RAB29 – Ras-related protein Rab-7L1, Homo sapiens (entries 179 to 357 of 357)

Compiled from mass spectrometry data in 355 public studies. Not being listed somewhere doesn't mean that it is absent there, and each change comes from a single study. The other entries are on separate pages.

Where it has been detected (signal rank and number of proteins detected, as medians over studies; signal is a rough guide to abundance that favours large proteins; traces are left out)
  SUM159PT cells | #4400 of 7200 (1 study)
  293T cells | #4600 of 7600 (1 study)
  HEK293T cells | #4600 of 7600 (10 studies, middle half 4100 to 5300)
  fibroblasts (Homo sapiens with Human betaherpesvirus 5) | #4400 of 6900 (1 study)
  SK-MEL-2 cells | #4300 of 6600 (1 study)
  A673 cells | #4200 of 6300 (1 study)
  T47D cells | #4400 of 6900 (1 study)
  intestinal organoid monolayers (Homo sapiens with microbial community) | #4300 of 6300 (1 study)
  U937 cells | #4600 of 7300 (1 study)
  Huh7 cells (Homo sapiens with SARS coronavirus) | #4300 of 6500 (1 study)
  renal proximal tubular epithelial cells (Homo sapiens with BK polyomavirus) | #4300 of 6400 (1 study)
  MDA-MB-231 cells | #4700 of 7700 (7 studies, 3000 to 5400)
  U2OS cells | #4600 of 7000 (6 studies, 2600 to 6900)
  ovarian tumor | #4700 of 7300 (3 studies, 3600 to 5900)
  A375 cells | #4900 of 8000 (5 studies, 1900 to 5500)
  OVCAR-3 cells | #5100 of 8700 (2 studies, 4700 to 5500)
  lentoid bodies | #5100 of 8700 (1 study)
  OECM-1 cells | #4500 of 6700 (1 study)
  K029A cells | #4500 of 6600 (1 study)
  A549 cells (Homo sapiens with Influenza A virus) | #5200 of 8800 (2 studies, 5000 to 5300)
  iPSC-derived retinal pigment epithelium | #4800 of 7600 (1 study)
  SKOV3-IP1 cells | #4400 of 6300 (1 study)
  KYSE-270 cells | #5000 of 8300 (1 study)
  renal proximal tubular epithelial cells | #4400 of 6400 (1 study)
  DLD-1 cells | #5200 of 8900 (3 studies, 4600 to 6200)
  SW1463 cells | #5200 of 8600 (1 study)
  OV81.2 cells | #4800 of 7200 (1 study)
  lung | #5600 of 9800 (2 studies, 5000 to 6200)
  HFFF2 cells | #4600 of 6700 (1 study)
  SW480 cells | #5000 of 7700 (2 studies, 4600 to 5400)
  LP-1 cells | #5200 of 8100 (1 study)
  placenta barrier model | #4800 of 7000 (1 study)
  skin organoid epidermis | #4800 of 7100 (1 study)
  mobilized peripheral blood CD34+ cells | #5300 of 8300 (1 study)
  MCF7 and T47D cells | #5000 of 7400 (1 study)
  RC-K8 cells | #5200 of 7800 (1 study)
  embryoid bodies | #5000 of 7200 (1 study)
  SU.86.86 cells | #5300 of 7900 (1 study)
  HT-29 cells | #5800 of 9400 (2 studies, 5300 to 6200)
  IMR-90 cells | #5500 of 8500 (1 study)
  NCI-H2030 cells | #5300 of 7900 (1 study)
  1BR3-hTERT cells | #5200 of 7400 (1 study)
  HCT116 cells | #5500 of 8300 (5 studies, 4100 to 6800)
  cultured cancer cells | #5500 of 8300 (1 study)
  induced pluripotent stem cells | #5900 of 9600 (1 study)
  TT cells | #5500 of 8100 (1 study)
  OCI-Ly1 cells | #5500 of 7900 (1 study)
  SNU-C5 cells | #5500 of 8000 (1 study)
  T-REx-293 cells | #5800 of 8900 (1 study)
  SNU-C5 cells (Homo sapiens with Escherichia coli) | #5900 of 9100 (1 study)
  COR-L24 cells | #5800 of 8500 (1 study)
  iPSC-derived cardiomyocytes | #6900 of 11000 (1 study)
  MDA-MB-468 cells | #7200 of 11000 (1 study)

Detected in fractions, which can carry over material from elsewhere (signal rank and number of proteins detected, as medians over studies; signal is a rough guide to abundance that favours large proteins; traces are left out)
  THP-1 macrophages, lipid droplets | #160 of 1600 (1 study)
  BEAS-2B cells, cytoplasm | #450 of 3800 (1 study)
  ARPE-19 cells, late endosomes | #460 of 2400 (1 study)
  amniotic fluid, extracellular vesicles | #720 of 3400 (1 study)
  SHEP21N cells, membranes | #810 of 3200 (1 study)
  IMR-5 cells, plasma membrane | #970 of 4500 (1 study)
  U2OS cells, mitochondria-enriched membranes | #960 of 3900 (1 study)
  BEAS-2B cells, nucleus | #970 of 3600 (1 study)
  neuroblastoma xenograft, plasma membrane | #1100 of 4400 (1 study)
  NB-EBC1 cells, plasma membrane | #1300 of 5000 (1 study)
  SK-N-AS cells, plasma membrane | #1200 of 4400 (1 study)

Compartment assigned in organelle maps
  endoplasmic reticulum (UniProt gives cell membrane and cytoplasm) | THP-1 cells
  nuclear outer membrane-endoplasmic reticulum membrane network (UniProt gives cell membrane and cytoplasm) | HEK293 cells

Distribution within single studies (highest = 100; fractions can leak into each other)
  biliary tract cancer cell lines 100, skin cancer cell lines 60, prostate cancer cell lines 57, central nervous system cancer cell lines 56, down to haematopoietic and lymphoid cancer cell lines 25
  hCMEC/D3 cells plasma membrane 100, hCMEC/D3 cells crude membranes 98, HBMEC/ciB cells crude membranes 57, HBMEC/ciB cells plasma membrane 41
  BT-549 cells 100, SK-BR-3 cells 93, HCC1569 cells 76, HCC1187 cells 76, down to HCC70 cells 50
  HCC2157 cells 100, BT-549 cells 70, HCC1599 cells 66, SUM185PE cells 57, down to MDA-MB-453 cells 34
  hepatocytes 100, Kupffer cells 72, hepatic stellate cells 49, liver sinusoidal endothelial cells 8
  foreskin fibroblasts 100, embryoid bodies 27, induced pluripotent stem cells 23
  foreskin fibroblasts 100, embryoid bodies 62, embryonic stem cells 10
  SK-MEL-3 cells 100, SH-4 cells 73, SK-MEL-1 cells 69, RPMI-7951 cells 35, down to G-361 cells 29
  TALL-104 cells 100, CCRF-SB cells 73, COG-LL-356h cells 51, COG-LL-355h cells 41, down to MOLT-14 cells 11
  PLC/PRF/5 cells 100, HuH-1 cells 53, HLF cells 48, PH5CH hepatocytes 48, down to SNU-182 cells 27
  A431 cells 100, Jurkat cells 92, SK-MEL-2 cells 86, SK-MEL-147 cells 61, down to NCI-H2030 cells 26
  PLC/PRF/5 cells 100, HuH-1 cells 54, HLF cells 48, PH5CH cells 47, down to PH5CH-LTm cells 25
  GIN8 cells 100, GIN31 cells 52
  GIN8 cells membranes 100, GIN31 cells membranes 63
  NOMO-1 cells 100, K562 cells 47, MOLM-16 cells 15
  fractions of HEK293T cells: REEP5-positive ER membrane vesicles 100, microsomes 26, whole 13

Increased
  6 Gy irradiation (48 h) vs untreated, in PBRM1 knockout cells [human 1BR3-hTERT immortalized fibroblasts]: 1.6-fold (n=2)
  22Rv1 prostate cancer cells vs benign RWPE-1 cells, both in MEM [human 22Rv1 prostate cancer cells vs human RWPE-1 benign prostate epithelial cells]: 1.6-fold (n=3)
  3D culture vs 2D adherent culture, control shGFP cells [human A673 Ewing sarcoma cells]: 1.3-fold (n=3)
  osteogenic induction for 14 days vs growth medium (day 0), mock control cells [human ASC/TERT1 adipose-derived mesenchymal stem cells carrying an empty vector]: 2.6-fold (n=3)
  paraquat (100 µM, 24 h) vs untreated [primary human brain microvascular endothelial cells]: quantified only in paraquat (n=3)
  cortical organoids (IDMA medium) vs undifferentiated iPSCs [10-week cortical organoids differentiated from human induced pluripotent stem cells vs human induced pluripotent stem cells (UCLiOO017-A-1 line)]: quantified only in IDMA organoid (n=3)
  cortical organoids (BrainPhys medium) vs undifferentiated iPSCs [10-week cortical organoids differentiated from human induced pluripotent stem cells vs human induced pluripotent stem cells (UCLiOO017-A-1 line)]: quantified only in BrainPhys organoid (n=3)
  Torin plus ATR inhibitor vs Torin alone [cultured human cells (FamC set)]: 2-fold (n=4)
  Torin plus ATR inhibitor vs Torin alone [cultured human cells (FamB set)]: 1.7-fold (n=4)
  rosiglitazone vs solvent control [adipocytes differentiated in culture from stromal vascular fraction cells of human subcutaneous adipose tissue]: 2.3-fold (n=7)
  embryoid body differentiation vs undifferentiated stem cells [embryoid bodies differentiated from human H9 embryonic stem cells vs human H9 embryonic stem cells]: 1.5-fold (n=3)
  embryoid body differentiation vs undifferentiated stem cells [embryoid bodies differentiated from human HS980 embryonic stem cells vs human HS980 embryonic stem cells]: 5.8-fold (n=3)
  5 µM FRB44 vs untreated [patient-derived GNS166 glioma stem cells cultured as adherent neural stem cell cultures]: 1.9-fold (n=4)
  gefitinib-resistant HCC827/GR vs parental HCC827 [human HCC827 lung adenocarcinoma cells]: 2.3-fold (n=3)
  hypoxia (1% O2, 1 week) vs normoxia (21% O2) [human HEK293 wild-type cells]: 1.7-fold (n=3)
  14 days on 2D polystyrene vs day 0 [CD34-positive hematopoietic stem cells from mobilized peripheral blood of healthy donors, expanded in vitro]: 1.8-fold (n=4)
  14 days on 3D PDMS scaffolds vs day 0 [CD34-positive hematopoietic stem cells from mobilized peripheral blood of healthy donors, expanded in vitro]: 1.8-fold (n=4)
  Torin2 (24 h) vs DMSO [human HMC3 microglial cells]: 1.5-fold (n=3)
  replicative senescent vs proliferative, both ATP-supplemented [NP-40-insoluble fraction of human IMR90 lung fibroblasts]: 1.6-fold (n=4)
  replicative senescent vs proliferative [total lysate of human IMR90 lung fibroblasts]: 1.6-fold (n=4)
  day 1 vs day 0 of neuronal differentiation [H9 human embryonic stem cells differentiating into induced neurons by NGN2 induction]: 1.6-fold (n=2)
  day 2 vs day 0 of neuronal differentiation [H9 human embryonic stem cells differentiating into induced neurons by NGN2 induction]: 2-fold (n=2)
  day 4 vs day 0 of neuronal differentiation [H9 human embryonic stem cells differentiating into induced neurons by NGN2 induction]: 2.9-fold (n=2)
  day 6 vs day 0 of neuronal differentiation [H9 human embryonic stem cells differentiating into induced neurons by NGN2 induction]: 2.6-fold (n=2); this study has 3 more such comparisons
  day 17 of differentiation vs day 0 [human induced pluripotent stem cells differentiated into keratinocytes in culture]: 5.5-fold (n=5)
  IFNγ plus LPS (48 h) vs untreated [macrophages differentiated from human induced pluripotent stem cells]: 6-fold (n=3)
  IFNγ plus LPS vs IL-4 (48 h) [macrophages differentiated from human induced pluripotent stem cells]: 5.9-fold (n=3)
  day 13 of differentiation vs day 0 iPSCs [human Ff-I01 iPSCs differentiated into hepatocyte-like cells in 2D culture]: 2.8-fold (n=3)
  day 17 of differentiation vs day 0 iPSCs [human Ff-I01 iPSCs differentiated into hepatocyte-like cells in 2D culture]: 7.3-fold (n=2)
  day 21 of differentiation vs day 0 iPSCs [human Ff-I01 iPSCs differentiated into hepatocyte-like cells in 2D culture]: 7.1-fold (n=3)
  pitavastatin plus GGPP vs pitavastatin alone, in BRAF-inhibitor resistant cells [human K029A melanoma cells]: 1.4-fold (n=3)
  MALAT1 knockdown vs negative control [human LM3 hepatocellular carcinoma cells]: quantified only in MALAT1 knockdown (n=3)
  LNCaP prostate cancer cells vs benign RWPE-1 cells, both in MEM [human LNCaP prostate cancer cells vs human RWPE-1 benign prostate epithelial cells]: 1.8-fold (n=3)
  TGF-β1 (10 days) vs untreated [human MCF10A cells]: 1.4-fold (n=2)
  palbociclib (7 days) vs DMSO, in serum-containing medium [human MDA-MB-231 breast cancer cells]: 1.7-fold (n=2)
  palbociclib (7 days) vs DMSO, serum-free medium for the last 24 h [human MDA-MB-231 breast cancer cells]: 1.6-fold (n=3)
  day 2 vs day 0 of adipogenic induction, no inhibitor [human mesenchymal stem cells during induced adipogenic differentiation]: 2.8-fold (n=3)
  M1 polarization (LPS + IFN-gamma) vs M2 polarization (IL-4 + IL-13) [in vitro polarized macrophages derived from blood monocytes of healthy donors]: 2.1-fold (n=3)
  day 120 vs day 40 in hSYN1::dTomato+ neurons [hSYN1::dTomato-positive cells FACS-sorted from telencephalic organoids grown from human H9 dual reporter stem cells]: 1.8-fold (n=3)
  EZH2 inhibitor vs DMSO [human OCI-Ly18 diffuse large B cell lymphoma cells]: 2-fold (n=4)
  DOT1L inhibitor plus EZH2 inhibitor vs DMSO [human OCI-Ly18 diffuse large B cell lymphoma cells]: 1.6-fold (n=4)
  JWJ-01-306 (5 days) vs DMSO [human pancreatic ductal adenocarcinoma cells]: 1.6-fold (n=3)
  sotorasib plus JWJ-01-306 vs sotorasib alone (5 days) [human pancreatic ductal adenocarcinoma cells]: 1.6-fold (n=3)
  day 18 vs day 0 of neuronal induction, 2D culture [human ReNcell neural stem cells differentiated into neurons]: 2.2-fold (n=2)
  day 18 vs day 0 of neuronal induction, 3D culture [human ReNcell neural stem cells differentiated into neurons]: 1.8-fold (n=2)
  differentiation for 10 days vs undifferentiated, wild type [human SH-SY5Y neuroblastoma cells]: 2-fold (n=3)
  hypoxia vs normoxia, both at pH 7.4 [human SW1222 colorectal cancer cells]: 2.3-fold (n=3)
  LPS + IFNγ (48 h) vs PBS control [PMA-differentiated human THP-1 macrophages]: 4.6-fold (n=4)
  PMA-differentiated M0 macrophages vs undifferentiated THP-1 monocytes [PMA-differentiated human THP-1 macrophages vs human THP-1 cells]: 1.6-fold (n=3)
  DON vs untreated [human U1 promonocytic cells latently infected with HIV-1]: 1.3-fold (n=3)
  DON plus prostratin vs untreated [human U1 promonocytic cells latently infected with HIV-1]: 1.4-fold (n=3)
  DON vs untreated [human U937 promonocytic cells]: 1.4-fold (n=3)
  DON plus prostratin vs untreated [human U937 promonocytic cells]: 1.6-fold (n=3)

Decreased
  term vs second trimester gestation [extracellular vesicles isolated from human amniotic fluid]: 2.4-fold (n=6)
  SARS-CoV-2 infection vs mock [primary human brain astrocytes cultured from healthy cortical tissue]: 1.6-fold (n=3)
  HIV-1 and SARS-CoV-2 co-infection vs mock [primary human brain astrocytes cultured from healthy cortical tissue]: 1.7-fold (n=3)
  Torin vs DMSO [cultured human cells (FamC set)]: 1.5-fold (n=4)
  auxin-induced UPF1 depletion (18 h) vs DMSO [human HCT116 cells with auxin-inducible degron-tagged UPF1]: 1.6-fold (n=5)
  NDUFS2 knockout vs wild type [human HEK293T cells]: 1.5-fold (n=3)
  HNF4A DNA-binding domain deletion vs wild type, at day 9 [hepatic progenitor cells (day 9 of differentiation) derived from human embryonic stem cells]: quantified only in Day 9 WT (n=4)
  HNF4A DNA-binding domain deletion vs wild type, at day 16 [immature hepatocytes (day 16 of differentiation) derived from human embryonic stem cells]: 4.7-fold (n=4)
  50 µM mitragynine (24 h) vs DMSO vehicle [human HT-29 colorectal adenocarcinoma cells]: 1.5-fold (n=5)
  iPSC 201B7 vs parental dermal fibroblasts [human induced pluripotent stem cells 201B7 vs human dermal fibroblasts HDF1388 in culture]: 5.4-fold (n=3)
  passage 0 vs day 17 of differentiation [human induced pluripotent stem cells differentiated into keratinocytes in culture]: 3-fold (n=5)
  pitavastatin (24 h) vs DMSO, in BRAF-inhibitor resistant cells [human K029A melanoma cells]: 1.4-fold (n=3)
  chronic BRAF-inhibitor resistant vs parental, both DMSO-treated [human K029A melanoma cells]: 2.4-fold (n=3)
  pitavastatin (24 h) vs DMSO, in LacZ-expressing cells [chronically BRAF-inhibitor adapted human K029A melanoma cells]: 1.7-fold (n=3)
  CL1-5 cell line vs CL1-0 cell line [membrane proteins from human lung adenocarcinoma cell lines]: 1.6-fold (n=3)
  M2a (M-CSF, then IL-4 and IL-13) vs M1 (GM-CSF, then LPS and IFN-γ) [primary human monocyte-derived macrophages differentiated in vitro from blood CD14+ monocytes]: 3-fold (n=4)
  48 h after enzymatic dissociation vs undissociated monolayer [human induced pluripotent stem cell-derived retinal pigment epithelium monolayers]: 1.4-fold (n=3)
  temozolomide for 6 days vs untreated [human U251 glioblastoma cells under continuous temozolomide treatment]: 1.6-fold (n=5)
  reconditioning with whole blood vs decellularized [tissue-engineered human veins]: 1.5-fold (n=15)

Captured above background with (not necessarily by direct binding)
  3xFLAG-AMBRA1 pull-down vs 3xFLAG alone [anti-FLAG pull-downs from human BT-12 atypical teratoid rhabdoid tumor cells]: 2.1-fold (n=5)
  3xFLAG-AMBRA1 pull-down vs 3xFLAG alone, both with pevonedistat [anti-FLAG pull-downs from human BT-16 atypical teratoid rhabdoid tumor cells]: 2.1-fold (n=5)
  IQGAP3 promoter region 1 DNA pull-down vs control pull-down [biotinylated DNA pull-downs from nuclear extracts of human glioblastoma stem cells]: quantified only in promoter region 1 (n=2)
  IQGAP3 promoter region 2 DNA pull-down vs control pull-down [biotinylated DNA pull-downs from nuclear extracts of human glioblastoma stem cells]: quantified only in promoter region 2 (n=2)
  wild-type GCase pull-down vs empty vector control [anti-FLAG pull-downs from human Flp-In T-REx HEK293 cells inducibly expressing V5-FLAG-tagged GCase or empty vector]: 4.9-fold (n=2)
  L444P GCase pull-down vs empty vector control [anti-FLAG pull-downs from human Flp-In T-REx HEK293 cells inducibly expressing V5-FLAG-tagged GCase or empty vector]: 3.7-fold (n=2)
  ATP5MG-tFT pull-down vs pull-down from cells without fusion protein [GFP-Trap pull-downs from human HEK293 Flp-In T-REx cells]: quantified only in ATP5MG-tFT (n=4)
  TOMM22-FLAG pull-down vs empty vector pull-down [anti-FLAG pull-downs from mitochondria of human HEK293T cells]: quantified only in TOMM22-FLAG (n=4)
  wild-type envelope pull-down vs control pull-down [anti-FLAG pull-downs from human Huh7 cells expressing FLAG-tagged dengue virus envelope protein]: 14-fold (n=3)
  E273T envelope pull-down vs control pull-down [anti-FLAG pull-downs from human Huh7 cells expressing FLAG-tagged dengue virus envelope protein]: 12-fold (n=3)
  Flag-VHL pull-down vs control pull-down [anti-FLAG pull-downs from human RCC4 cells]: quantified only in Flag-VHL (n=3)
  Env BioID vs negative control [BioID proximity-labelled proteins from human T-REx HEK293 cells]: 7.8-fold (n=4)
  NS4A BioID vs negative control [BioID proximity-labelled proteins from human T-REx HEK293 cells]: 13-fold (n=4)
  NS4B BioID vs negative control [BioID proximity-labelled proteins from human T-REx HEK293 cells]: 8-fold (n=4)
  GFP-VPS4a pull-down vs GFP control pull-down [anti-GFP pull-downs from human U2OS cells]: quantified only in VPS4a bait (n=3)

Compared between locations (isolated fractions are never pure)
  late vs early endosomes, infected without amphotericin B [Homo sapiens A549 cells]: 1.6-fold higher (n=3)
  membrane/organelle fraction vs cytosol, resting cells [Homo sapiens CD4+ T cells]: 4.3-fold higher (n=3)
  fibroblasts vs iPSCs [Homo sapiens]: 4.5-fold higher (n=3)
  foreskin fibroblasts vs HS980 embryonic stem cells [Homo sapiens]: 9.6-fold higher (n=3)
  HBMEC/ciB vs hCMEC/D3 plasma membrane [Homo sapiens plasma membrane]: 2.4-fold lower (n=3)
  microsomes vs cell lysate [human HEK293T cells expressing cleavable epitope-tagged REEP5]: 1.8-fold higher (n=3)
  100,000 g pellet vs 10,000 g pellet [extracellular vesicles from conditioned medium of human Jurkat cells]: 2.8-fold higher (n=3)
  liver sinusoidal endothelial cells vs hepatocytes [Homo sapiens]: 13-fold lower (n=3)
  RS4;11 B-ALL cells vs EBV B lymphoblastoid cells [Homo sapiens cell surface]: quantified only in EBV B cells (n=3)

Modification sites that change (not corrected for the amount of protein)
  Y54 phosphotyrosine (O14966): BTK L528W vs wild-type BTK, both DMSO-treated [human TMD8 lymphoma cells expressing BTK]: 1.4-fold lower (n=2)